**Uncharacterized protein (A0A287KST5) in Hordeum vulgare**

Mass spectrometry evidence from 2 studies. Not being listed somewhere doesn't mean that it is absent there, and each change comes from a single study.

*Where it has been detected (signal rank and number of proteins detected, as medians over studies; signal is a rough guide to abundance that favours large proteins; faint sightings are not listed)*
  root tip — rank 1500 of 3900 (1 study)
  root — rank 1200 of 1900 (1 study)

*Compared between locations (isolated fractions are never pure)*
  Hordeum vulgare | shoot vs root, untreated | quantified only in root control (n=3)